hypothetical protein, conserved (Tb927.7.900) in Trypanosoma brucei [Tb927.7.900:mRNA-p1]

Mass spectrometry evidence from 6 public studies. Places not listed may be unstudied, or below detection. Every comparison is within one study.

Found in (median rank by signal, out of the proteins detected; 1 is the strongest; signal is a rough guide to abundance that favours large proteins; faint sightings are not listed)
- bloodstream form [rank 960 of 3900 (1 study)]
- cultured cells [rank 1800 of 3700 (4 studies, 1500 to 2600)]

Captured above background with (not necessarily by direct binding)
- mitochondria-enriched lysates of Trypanosoma brucei cells; TAC53 pull-down vs control pull-down: quantified only in TAC53 bait (n=3, technical repeats)